Plasmodium falciparum PI31 domain-containing protein, putative (PF3D7_1010100) [Q8IJU4]

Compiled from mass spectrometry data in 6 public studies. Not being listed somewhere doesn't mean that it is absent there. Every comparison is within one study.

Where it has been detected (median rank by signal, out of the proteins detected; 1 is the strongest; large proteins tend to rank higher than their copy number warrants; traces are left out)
- cultured cells: rank 1300 of 3800 (2 studies, 1100 to 1600)
- stage V gametocytes: rank 1100 of 2300 (1 study)
- cultured cells (Plasmodium falciparum with Homo sapiens): rank 1600 of 2600 (1 study)
- asexual blood stage (Plasmodium falciparum with Homo sapiens): rank 2400 of 5900 (1 study)
- gametocytes: rank 2500 of 4700 (1 study)

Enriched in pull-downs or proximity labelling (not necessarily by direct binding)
- streptavidin pull-downs from schizont-stage Plasmodium falciparum NF54 parasites cultured in human erythrocytes | PfSAMS-GFP-BirA pull-down vs wild-type NF54 control pull-down | quantified only in PfSAMS BioID (n=3)